Title: APZ42_030562 Proteasome activator complex subunit in Daphnia magna

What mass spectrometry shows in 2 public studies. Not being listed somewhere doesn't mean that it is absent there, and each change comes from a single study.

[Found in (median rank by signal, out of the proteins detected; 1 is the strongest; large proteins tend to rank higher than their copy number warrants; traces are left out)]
  whole organism; no. 780 of 2300 (1 study)
  gut; no. 1300 of 5000 (1 study)
  whole body; no. 1300 of 4400 (1 study)